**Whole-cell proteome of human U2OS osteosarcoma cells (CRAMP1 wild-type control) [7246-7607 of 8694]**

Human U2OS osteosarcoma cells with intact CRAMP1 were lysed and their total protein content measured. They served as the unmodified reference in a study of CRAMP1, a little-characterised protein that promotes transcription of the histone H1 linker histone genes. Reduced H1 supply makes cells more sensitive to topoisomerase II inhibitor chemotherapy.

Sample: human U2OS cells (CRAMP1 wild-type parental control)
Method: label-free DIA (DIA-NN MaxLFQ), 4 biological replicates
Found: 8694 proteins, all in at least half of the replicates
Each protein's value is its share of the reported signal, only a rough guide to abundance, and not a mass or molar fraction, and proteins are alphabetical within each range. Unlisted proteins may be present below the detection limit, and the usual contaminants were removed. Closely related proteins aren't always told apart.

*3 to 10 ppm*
ABCB8, Mitochondrial potassium channel ATP-binding subunit [Q9NUT2]
ACBD7, Acyl-CoA-binding domain-containing protein 7 [Q8N6N7]
ACOT4, Peroxisomal succinyl-coenzyme A thioesterase [Q8N9L9]
AGAP3, Arf-GAP with GTPase, ANK repeat and PH domain-containing protein 3 [Q96P47]
AGBL5, Cytosolic carboxypeptidase-like protein 5 [Q8NDL9]
AIRIM, AFG2-interacting ribosome maturation factor [Q9NX04]
ALG14, UDP-N-acetylglucosamine transferase subunit ALG14 [Q96F25]
ALKBH1, Nucleic acid dioxygenase ALKBH1 [Q13686]
ALPP, Alkaline phosphatase, placental type [P05187]
AMDHD1, Probable imidazolonepropionase [Q96NU7]
AMOT, Angiomotin [Q4VCS5]
AMOTL1, Angiomotin-like protein 1 [Q8IY63]
ANKH, Mineralization regulator ANKH [Q9HCJ1]
ANKRD1, Ankyrin repeat domain-containing protein 1 [Q15327]
APH1B, Gamma-secretase subunit APH-1B [Q8WW43]
APOL1, Apolipoprotein L1 [O14791]
ARHGEF39, Rho guanine nucleotide exchange factor 39 [Q8N4T4]
ARL14EP, ARL14 effector protein [Q8N8R7]
ARL6IP4, ADP-ribosylation factor-like protein 6-interacting protein 4 [Q66PJ3]
ARL6IP6, ADP-ribosylation factor-like protein 6-interacting protein 6 [Q8N6S5]
ATAD2, ATPase family AAA domain-containing protein 2 [Q6PL18]
ATG14, Beclin 1-associated autophagy-related key regulator [Q6ZNE5]
ATP5MC1, ATP synthase F(0) complex subunit C1, mitochondrial [P05496]
ATP7B, Copper-transporting ATPase 2 [P35670]
ATP8A1, Phospholipid-transporting ATPase IA [Q9Y2Q0]
ATP9B, Probable phospholipid-transporting ATPase IIB [O43861]
B3GALNT2, UDP-GalNAc:beta-1,3-N-acetylgalactosaminyltransferase 2 [Q8NCR0]
BCDIN3D, RNA 5'-monophosphate methyltransferase [Q7Z5W3]
BCL6, B-cell lymphoma 6 protein [P41182]
BEND7, BEN domain-containing protein 7 [Q8N7W2]
BICC1, Protein bicaudal C homolog 1 [Q9H694]
BLTP3B, Bridge-like lipid transfer protein family member 3B [A0JNW5]
BMAL2, Basic helix-loop-helix ARNT-like protein 2 [Q8WYA1]
BMPR2, Bone morphogenetic protein receptor type-2 [Q13873]
BRCA2, Breast cancer type 2 susceptibility protein [P51587]
BRD7, Bromodomain-containing protein 7 [Q9NPI1]
BRD9, Bromodomain-containing protein 9 [Q9H8M2]
BRPF1, Peregrin [P55201]
BTBD3, BTB/POZ domain-containing protein 3 [Q9Y2F9]
BTBD9, BTB/POZ domain-containing protein 9 [Q96Q07]
C1QBP, Complement component 1 Q subcomponent-binding protein, mitochondrial [Q07021]
C2CD3, C2 domain-containing protein 3 [Q4AC94]
C8orf88, Uncharacterized protein C8orf88 [P0DMB2]
CACNA2D1, Voltage-dependent calcium channel subunit alpha-2/delta-1 [P54289]
CADPS2, Calcium-dependent secretion activator 2 [Q86UW7]
CAMLG, Guided entry of tail-anchored proteins factor CAMLG [P49069]
CASP8AP2, CASP8-associated protein 2 [Q9UKL3]
CASP9, Caspase-9 [P55211]
CAVIN3, Caveolae-associated protein 3 [Q969G5]
CBLL1, E3 ubiquitin-protein ligase Hakai [Q75N03]
CCND1, G1/S-specific cyclin-D1 [P24385]
CCNL2, Cyclin-L2 [Q96S94]
CCSER2, Serine-rich coiled-coil domain-containing protein 2 [Q9H7U1]
CDO1, Cysteine dioxygenase type 1 [Q16878]
CDT1, DNA replication factor Cdt1 [Q9H211]
CDYL2, Chromodomain Y-like protein 2 [Q8N8U2]
CEBPZOS, Protein CEBPZOS [A8MTT3]
CENPI, Centromere protein I [Q92674]
CGNL1, Cingulin-like protein 1 [Q0VF96]
CHCHD7, Coiled-coil-helix-coiled-coil-helix domain-containing protein 7 [Q9BUK0]
CHMP4C, Charged multivesicular body protein 4c [Q96CF2]
CHPF2, Chondroitin sulfate glucuronyltransferase [Q9P2E5]
CKLF, Chemokine-like factor [Q9UBR5]
CLASRP, CLK4-associating serine/arginine rich protein [Q8N2M8]
CLN3, Battenin [Q13286]
CLSTN3, Calsyntenin-3 [Q9BQT9]
COL2A1, Collagen alpha-1(II) chain [P02458]
COQ4, Ubiquinone biosynthesis protein COQ4 homolog, mitochondrial [Q9Y3A0]
CORO2B, Coronin-2B [Q9UQ03]
CREB3L1, Cyclic AMP-responsive element-binding protein 3-like protein 1 [Q96BA8]
CREB5, Cyclic AMP-responsive element-binding protein 5 [Q02930]
CRYM, Ketimine reductase mu-crystallin [Q14894]
CTBS, Di-N-acetylchitobiase [Q01459]
CTSV, Cathepsin L2 [O60911]
DAAM1, Disheveled-associated activator of morphogenesis 1 [Q9Y4D1]
DCAF15, DDB1- and CUL4-associated factor 15 [Q66K64]
DCAF5, DDB1- and CUL4-associated factor 5 [Q96JK2]
DCLK1, Serine/threonine-protein kinase DCLK1 [O15075]
DCLRE1B, 5' exonuclease Apollo [Q9H816]
DDX60L, Probable ATP-dependent RNA helicase DDX60-like [Q5H9U9]
DET1, DET1 homolog [Q7L5Y6]
DHRSX, Polyprenol dehydrogenase [Q8N5I4]
DIXDC1, Dixin [Q155Q3]
DMTF1, Cyclin-D-binding Myb-like transcription factor 1 [Q9Y222]
DNAAF9, Dynein axonemal assembly factor 9 [Q5TEA3]
DNAJA4, DnaJ homolog subfamily A member 4 [Q8WW22]
DNASE1L1, Deoxyribonuclease-1-like 1 [P49184]
DOCK11, Dedicator of cytokinesis protein 11 [Q5JSL3]
DOCK4, Dedicator of cytokinesis protein 4 [Q8N1I0]
DOCK9, Dedicator of cytokinesis protein 9 [Q9BZ29]
DOT1L, Histone-lysine N-methyltransferase, H3 lysine-79 specific [Q8TEK3]
DTWD1, tRNA-uridine aminocarboxypropyltransferase 1 [Q8N5C7]
DUS4L, tRNA-dihydrouridine(20a/20b) synthase [NAD(P)+]-like [O95620]
DUSP11, RNA/RNP complex-1-interacting phosphatase [O75319]
DYNC2LI1, Cytoplasmic dynein 2 light intermediate chain 1 [Q8TCX1]
E2F7, Transcription factor E2F7 [Q96AV8]
EFCAB7, EF-hand calcium-binding domain-containing protein 7 [A8K855]
ELMO1, Engulfment and cell motility protein 1 [Q92556]
ELOVL1, Very long chain fatty acid elongase 1 [Q9BW60]
ENPP5, Ectonucleotide pyrophosphatase/phosphodiesterase family member 5 [Q9UJA9]
ENTPD4, Ectonucleoside triphosphate diphosphohydrolase 4 [Q9Y227]
EPB41L4B, Band 4.1-like protein 4B [Q9H329]
ERO1B, ERO1-like protein beta [Q86YB8]
ESCO1, N-acetyltransferase ESCO1 [Q5FWF5]
EZH1, Histone-lysine N-methyltransferase EZH1 [Q92800]
FAM135A, Protein FAM135A [Q9P2D6]
FAM200C, Protein FAM200C [Q8IZ13]
FAM3A, Protein FAM3A [P98173]
FANCL, E3 ubiquitin-protein ligase FANCL [Q9NW38]
FANCM, Fanconi anemia group M protein [Q8IYD8]
FARP2, FERM, ARHGEF and pleckstrin domain-containing protein 2 [O94887]
FBXL14, F-box/LRR-repeat protein 14 [Q8N1E6]
FBXW11, F-box/WD repeat-containing protein 11 [Q9UKB1]
FEZ2, Fasciculation and elongation protein zeta-2 [Q9UHY8]
FGFR1OP2, FGFR1 oncogene partner 2 [Q9NVK5]
FGFRL1, Fibroblast growth factor receptor-like 1 [Q8N441]
FIRRM, FIGNL1-interacting regulator of recombination and mitosis [Q9NSG2]
FMOD, Fibromodulin [Q06828]
FOXJ3, Forkhead box protein J3 [Q9UPW0]
FREM2, FRAS1-related extracellular matrix protein 2 [Q5SZK8]
GAB1, GRB2-associated-binding protein 1 [Q13480]
GATA4, Transcription factor GATA-4 [P43694]
GBP2, Guanylate-binding protein 2 [P32456]
GDE1, Glycerophosphodiester phosphodiesterase 1 [Q9NZC3]
GEMIN7, Gem-associated protein 7 [Q9H840]
GFAP, Glial fibrillary acidic protein [K7EPT8]
GGT1, Glutathione hydrolase 1 proenzyme [P19440]
GLI4, Zinc finger protein GLI4 [P10075]
GLIPR1, Glioma pathogenesis-related protein 1 [P48060]
GLIPR2, Golgi-associated plant pathogenesis-related protein 1 [Q9H4G4]
GLUL, Glutamine synthetase [P15104]
GNG7, Guanine nucleotide-binding protein G(I)/G(S)/G(O) subunit gamma-7 [O60262]
GPRASP2, G-protein coupled receptor-associated sorting protein 2 [Q96D09]
GRIP1, Glutamate receptor-interacting protein 1 [Q9Y3R0]
HACD1, Very-long-chain (3R)-3-hydroxyacyl-CoA dehydratase 1 [B0YJ81]
HCFC2, Host cell factor 2 [Q9Y5Z7]
HCN4, Potassium/sodium hyperpolarization-activated cyclic nucleotide-gated channel 4 [Q9Y3Q4]
HLA-F, HLA class I histocompatibility antigen, alpha chain F [P30511]
HROB, Homologous recombination OB-fold protein [Q8N3J3]
HSBP1, Heat shock factor-binding protein 1 [O75506]
HYCC1, Hyccin [Q9BYI3]
IFI44, Interferon-induced protein 44 [Q8TCB0]
IFIT3, Interferon-induced protein with tetratricopeptide repeats 3 [O14879]
IFT172, Intraflagellar transport protein 172 homolog [Q9UG01]
IFT88, Intraflagellar transport protein 88 homolog [Q13099]
IL6ST, Interleukin-6 receptor subunit beta [P40189]
ING2, Inhibitor of growth protein 2 [Q9H160]
INHBA, Inhibin beta A chain [P08476]
INO80B, INO80 complex subunit B [Q9C086]
INSR, Insulin receptor [P06213]
IQCJ-SCHIP1, IQCJ-SCHIP1 readthrough transcript protein [B3KU38]
ITGB8, Integrin beta-8 [P26012]
JAM3, Junctional adhesion molecule C [Q9BX67]
KAT6A, Histone acetyltransferase KAT6A [Q92794]
KDM4B, Lysine-specific demethylase 4B [O94953]
KDM5B, Lysine-specific demethylase 5B [Q9UGL1]
KHK, Ketohexokinase [P50053]
KIAA0586, Protein TALPID3 [Q9BVV6]
KICS2, KICSTOR subunit 2 [Q96MD2]
KIZ, Centrosomal protein kizuna [Q2M2Z5]
KLF10, Krueppel-like factor 10 [Q13118]
KLHDC10, Kelch domain-containing protein 10 [Q6PID8]
KLHL28, Kelch-like protein 28 [Q9NXS3]
KLHL36, Kelch-like protein 36 [Q8N4N3]
LDHD, Probable D-lactate dehydrogenase, mitochondrial [Q86WU2]
LIFR, Leukemia inhibitory factor receptor [P42702]
LIN52, Protein lin-52 homolog [Q52LA3]
LIN7A, Protein lin-7 homolog A [O14910]
LMBRD2, G-protein coupled receptor-associated protein LMBRD2 [Q68DH5]
LMTK2, Serine/threonine-protein kinase LMTK2 [Q8IWU2]
LRATD2, Protein LRATD2 [Q96KN1]
LRFN4, Leucine-rich repeat and fibronectin type-III domain-containing protein 4 [Q6PJG9]
LRIG2, Leucine-rich repeats and immunoglobulin-like domains protein 2 [O94898]
LRP12, Low-density lipoprotein receptor-related protein 12 [Q9Y561]
LRRC49, Leucine-rich repeat-containing protein 49 [Q8IUZ0]
LRRN1, Leucine-rich repeat neuronal protein 1 [Q6UXK5]
MAGEB1, Melanoma-associated antigen B1 [P43366]
MAP3K11, Mitogen-activated protein kinase kinase kinase 11 [Q16584]
MBTPS1, Membrane-bound transcription factor site-1 protease [Q14703]
MCIDAS, Multicilin [D6RGH6]
MCM8, DNA helicase MCM8 [Q9UJA3]
METTL8, tRNA N(3)-cytidine methyltransferase [B3KW44]
MFAP3, Microfibril-associated glycoprotein 3 [P55082]
MGAT4B, Alpha-1,3-mannosyl-glycoprotein 4-beta-N-acetylglucosaminyltransferase B [Q9UQ53]
MID1IP1, Mid1-interacting protein 1 [Q9NPA3]
MKRN3, E3 ubiquitin-protein ligase makorin-3 [Q13064]
MKS1, Tectonic-like complex member MKS1 [Q9NXB0]
MLH3, DNA mismatch repair protein Mlh3 [Q9UHC1]
MMP15, Matrix metalloproteinase-15 [P51511]
MPHOSPH9, M-phase phosphoprotein 9 [Q99550]
MRAS, Ras-related protein M-Ras [O14807]
MTFR1, Mitochondrial fission regulator 1 [Q15390]
MVB12B, Multivesicular body subunit 12B [Q9H7P6]
MYO1D, Unconventional myosin-Id [O94832]
NAA20, N-alpha-acetyltransferase 20 [P61599]
NAP1L2, Nucleosome assembly protein 1-like 2 [Q9ULW6]
NAT1, Arylamine N-acetyltransferase 1 [P18440]
NBEA, Neurobeachin [Q8NFP9]
NDEL1, Nuclear distribution protein nudE-like 1 [Q9GZM8]
NEFL, Neurofilament light polypeptide [P07196]
NHEJ1, Non-homologous end-joining factor 1 [Q9H9Q4]
NHSL1, NHS-like protein 1 [Q5SYE7]
NIN, Ninein [Q8N4C6]
NOM1, Nucleolar MIF4G domain-containing protein 1 [Q5C9Z4]
NOMO2, BOS complex subunit NOMO2 [Q5JPE7]
NSD3, Histone-lysine N-methyltransferase NSD3 [Q9BZ95]
NSUN3, tRNA (cytosine(34)-C(5))-methyltransferase, mitochondrial [Q9H649]
NUDT13, NAD(P)H pyrophosphatase NUDT13, mitochondrial [Q86X67]
OGFOD2, 2-oxoglutarate and iron-dependent oxygenase domain-containing protein 2 [Q6N063]
OGFRL1, Opioid growth factor receptor-like protein 1 [Q5TC84]
ORC1, Origin recognition complex subunit 1 [Q13415]
PABPC4L, Polyadenylate-binding protein 4-like [P0CB38]
PAN3, PAN2-PAN3 deadenylation complex subunit PAN3 [Q58A45]
PANX1, Pannexin-1 [Q96RD7]
PAOX, Peroxisomal N(1)-acetyl-spermine/spermidine oxidase [Q6QHF9]
PARP8, Protein mono-ADP-ribosyltransferase PARP8 [Q8N3A8]
PCDHB16, Protocadherin beta-16 [Q9NRJ7]
PDE10A, cAMP and cAMP-inhibited cGMP 3',5'-cyclic phosphodiesterase 10A [Q9Y233]
PDE7A, High affinity 3',5'-cyclic-AMP phosphodiesterase 7A [Q13946]
PDSS1, All trans-polyprenyl-diphosphate synthase PDSS1 [Q5T2R2]
PEG10, Retrotransposon-derived protein PEG10 [Q86TG7]
PEX7, Peroxisomal targeting signal 2 receptor [O00628]
PGK2, Phosphoglycerate kinase 2 [P07205]
PHF19, PHD finger protein 19 [Q5T6S3]
PKD2, Polycystin-2 [Q13563]
PKIG, cAMP-dependent protein kinase inhibitor gamma [Q9Y2B9]
PLEKHA3, Pleckstrin homology domain-containing family A member 3 [Q9HB20]
PLEKHA8, Pleckstrin homology domain-containing family A member 8 [Q96JA3]
PLPP6, Polyisoprenoid diphosphate/phosphate phosphohydrolase PLPP6 [Q8IY26]
POGLUT2, Protein O-glucosyltransferase 2 [Q6UW63]
PPM1H, Protein phosphatase 1H [Q9ULR3]
PPP1R3D, Protein phosphatase 1 regulatory subunit 3D [O95685]
PRICKLE1, Prickle-like protein 1 [Q96MT3]
PRR14, Proline-rich protein 14 [Q9BWN1]
PRRX2, Paired mesoderm homeobox protein 2 [Q99811]
PSD3, PH and SEC7 domain-containing protein 3 [Q9NYI0]
PTPN13, Tyrosine-protein phosphatase non-receptor type 13 [Q12923]
PTPRO, Receptor-type tyrosine-protein phosphatase O [Q16827]
QSOX1, Sulfhydryl oxidase 1 [O00391]
RAB11FIP2, Rab11 family-interacting protein 2 [Q7L804]
RAB28, Ras-related protein Rab-28 [P51157]
RBBP8, DNA endonuclease RBBP8 [Q99708]
RBM47, RNA-binding protein 47 [A0AV96]
RCAN2, Calcipressin-2 [Q14206]
RGL2, Ral guanine nucleotide dissociation stimulator-like 2 [O15211]
RGS12, Regulator of G-protein signaling 12 [O14924]
RND3, Rho-related GTP-binding protein RhoE [P61587]
RNF169, E3 ubiquitin-protein ligase RNF169 [Q8NCN4]
RNF187, E3 ubiquitin-protein ligase RNF187 [Q5TA31]
RNF26, E3 ubiquitin-protein ligase RNF26 [Q9BY78]
RNPC3, RNA-binding region-containing protein 3 [Q96LT9]
RRAGD, Ras-related GTP-binding protein D [Q9NQL2]
S100PBP, S100P-binding protein [Q96BU1]
SAP18, Histone deacetylase complex subunit SAP18 [O00422]
SAYSD1, SAYSvFN domain-containing protein 1 [Q9NPB0]
SCAF11, Protein SCAF11 [Q99590]
SCEL, Sciellin [O95171]
SDHAF2, Succinate dehydrogenase assembly factor 2, mitochondrial [Q9NX18]
SECISBP2, Selenocysteine insertion sequence-binding protein 2 [Q96T21]
SENP2, Sentrin-specific protease 2 [Q9HC62]
SFMBT1, Scm-like with four MBT domains protein 1 [Q9UHJ3]
SH3BP5L, SH3 domain-binding protein 5-like [Q7L8J4]
SH3RF2, E3 ubiquitin-protein ligase SH3RF2 [Q8TEC5]
SHQ1, Protein SHQ1 homolog [Q6PI26]
SHROOM2, Protein Shroom2 [Q13796]
SHROOM3, Protein Shroom3 [Q8TF72]
SIRT2, NAD-dependent protein deacetylase sirtuin-2 [Q8IXJ6]
SLC25A28, Mitoferrin-2 [Q96A46]
SLC25A35, Solute carrier family 25 member 35 [Q3KQZ1]
SLC25A39, Mitochondrial glutathione transporter SLC25A39 [Q9BZJ4]
SLC35D1, Nucleotide sugar transporter SLC35D1 [Q9NTN3]
SLC7A11, Cystine/glutamate transporter [Q9UPY5]
SLC8A2, Sodium/calcium exchanger 2 [Q9UPR5]
SLX4IP, Protein SLX4IP [Q5VYV7]
SMARCD3, SWI/SNF-related matrix-associated actin-dependent regulator of chromatin subfamily D member 3 [Q6STE5]
SMYD4, Protein-lysine N-methyltransferase SMYD4 [Q8IYR2]
SNX14, Sorting nexin-14 [Q9Y5W7]
SP3, Transcription factor Sp3 [Q02447]
SPIDR, DNA repair-scaffolding protein [Q14159]
SPNS1, Protein spinster homolog 1 [Q9H2V7]
SPPL3, Signal peptide peptidase-like 3 [Q8TCT6]
SPTB, Spectrin beta chain, erythrocytic [P11277]
SRSF4, Serine/arginine-rich splicing factor 4 [Q08170]
SSX2IP, Afadin- and alpha-actinin-binding protein [Q9Y2D8]
ST3GAL1, CMP-N-acetylneuraminate-beta-galactosamide-alpha-2,3-sialyltransferase 1 [Q11201]
ST3GAL2, CMP-N-acetylneuraminate-beta-galactosamide-alpha-2,3-sialyltransferase 2 [Q16842]
ST6GALNAC4, Alpha-N-acetyl-neuraminyl-2,3-beta-galactosyl-1,3-N-acetyl-galactosaminide alpha-2,6-sialyltransferase [Q9H4F1]
STIL, SCL-interrupting locus protein [Q15468]
STX1B, Syntaxin-1B [P61266]
SUGCT, Succinyl-CoA:glutarate CoA-transferase [Q9HAC7]
SVIL, Supervillin [O95425]
SYT2, Synaptotagmin-2 [Q8N9I0]
SYTL1, Synaptotagmin-like protein 1 [Q8IYJ3]
TAB3, TGF-beta-activated kinase 1 and MAP3K7-binding protein 3 [Q8N5C8]
TADA2A, Transcriptional adapter 2-alpha [O75478]
TAF13, Transcription initiation factor TFIID subunit 13 [Q15543]
TAFAZZIN, Tafazzin [Q16635]
TBKBP1, TANK-binding kinase 1-binding protein 1 [A7MCY6]
TBL1X, F-box-like/WD repeat-containing protein TBL1X [O60907]
TCF3, Transcription factor E2-alpha [P15923]
TCTN2, Tectonic-2 [Q96GX1]
TENT4A, Terminal nucleotidyltransferase 4A [Q5XG87]
TFEB, Transcription factor EB [P19484]
THAP9, DNA transposase THAP9 [Q9H5L6]
TIFA, TRAF-interacting protein with FHA domain-containing protein A [Q96CG3]
TIPIN, TIMELESS-interacting protein [Q9BVW5]
TJP3, Tight junction protein ZO-3 [O95049]
TMCO3, Transmembrane and coiled-coil domain-containing protein 3 [Q6UWJ1]
TMCO6, Transmembrane and coiled-coil domain-containing protein 6 [Q96DC7]
TMEM184B, Transmembrane protein 184B [Q9Y519]
TMEM222, Transmembrane protein 222 [Q9H0R3]
TMEM98, Transmembrane protein 98 [Q9Y2Y6]
TMOD2, Tropomodulin-2 [Q9NZR1]
TMT1A, Thiol S-methyltransferase TMT1A [Q9H8H3]
TMUB1, Transmembrane and ubiquitin-like domain-containing protein 1 [Q9BVT8]
TNFAIP1, BTB/POZ domain-containing adapter for CUL3-mediated RhoA degradation protein 2 [Q13829]
TNIP2, TNFAIP3-interacting protein 2 [Q8NFZ5]
TPCN1, Two pore channel protein 1 [Q9ULQ1]
TPGS1, Tubulin polyglutamylase complex subunit 1 [Q6ZTW0]
TRAPPC6B, Trafficking protein particle complex subunit 6B [Q86SZ2]
TROAP, Tastin [Q12815]
TRPA1, Transient receptor potential cation channel subfamily A member 1 [O75762]
TTC7A, Tetratricopeptide repeat protein 7A [Q9ULT0]
TTPA, Alpha-tocopherol transfer protein [P49638]
TTYH2, Protein tweety homolog 2 [Q9BSA4]
UBN2, Ubinuclein-2 [Q6ZU65]
UBOX5, RING finger protein 37 [O94941]
UBTD1, Ubiquitin domain-containing protein 1 [Q9HAC8]
UBXN8, UBX domain-containing protein 8 [O00124]
UGCG, Ceramide glucosyltransferase [Q16739]
USB1, U6 snRNA phosphodiesterase 1 [Q9BQ65]
UTP3, Something about silencing protein 10 [Q9NQZ2]
VTI1A, Vesicle transport through interaction with t-SNAREs homolog 1A [Q96AJ9]
WAC, WW domain-containing adapter protein with coiled-coil [Q9BTA9]
WASF3, Actin-binding protein WASF3 [Q9UPY6]
WWC1, Protein KIBRA [Q8IX03]
XIRP1, Xin actin-binding repeat-containing protein 1 [Q702N8]
YBEY, Endoribonuclease YbeY [P58557]
ZBED4, Zinc finger BED domain-containing protein 4 [O75132]
ZBTB2, Zinc finger and BTB domain-containing protein 2 [Q8N680]
ZBTB20, Zinc finger and BTB domain-containing protein 20 [Q9HC78]
ZBTB45, Zinc finger and BTB domain-containing protein 45 [Q96K62]
ZBTB8A, Zinc finger and BTB domain-containing protein 8A [Q96BR9]
ZC3H12C, Probable ribonuclease ZC3H12C [Q9C0D7]
ZC3H3, Zinc finger CCCH domain-containing protein 3 [Q8IXZ2]
ZDHHC5, Palmitoyltransferase ZDHHC5 [Q9C0B5]
ZHX3, Zinc fingers and homeoboxes protein 3 [Q9H4I2]
ZKSCAN4, Zinc finger protein with KRAB and SCAN domains 4 [Q969J2]
ZMIZ1, Zinc finger MIZ domain-containing protein 1 [Q9ULJ6]
ZNF106, Zinc finger protein 106 [Q9H2Y7]
ZNF189, Zinc finger protein 189 [O75820]
ZNF205, Transcriptional repressor RHIT [O95201]
ZNF268, Zinc finger protein 268 [Q14587]
ZNF280B, Zinc finger protein 280B [Q86YH2]
ZNF417/ZNF587, Zinc finger protein 417 [Q8TAU3]
ZNF460, Zinc finger protein 460 [Q14592]
ZNF462, Zinc finger protein 462 [Q96JM2]
ZNF644, Zinc finger protein 644 [Q9H582]
ZNF687, Zinc finger protein 687 [Q8N1G0]
ZNF711, Zinc finger protein 711 [Q9Y462]
ZNF770, Zinc finger protein 770 [Q6IQ21]
ZSCAN31, Zinc finger and SCAN domain-containing protein 31 [Q96LW9]